## TG 16:0_18:1_26:0

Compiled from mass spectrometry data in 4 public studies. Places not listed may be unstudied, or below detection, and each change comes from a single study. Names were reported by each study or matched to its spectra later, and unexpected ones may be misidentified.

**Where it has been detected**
HCT116 spheroids (Homo sapiens) — 1 study
HT-29 spheroids (Homo sapiens) — 1 study
white adipose tissue (Homo sapiens) — 1 study
liver (Mus musculus) — 1 study
liver tumor (Mus musculus) — 1 study
perigonadal white adipose tissue (Mus musculus) — 1 study
blood plasma (Rattus norvegicus) — 1 study

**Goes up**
blood plasma of rats fed a low-fat control diet; after meal vs before meal, control low-fat diet: 2.4× (n=10)
blood plasma of rats fed a high-fat diet; after meal vs before meal, high-fat diet: 1.6× (n=10)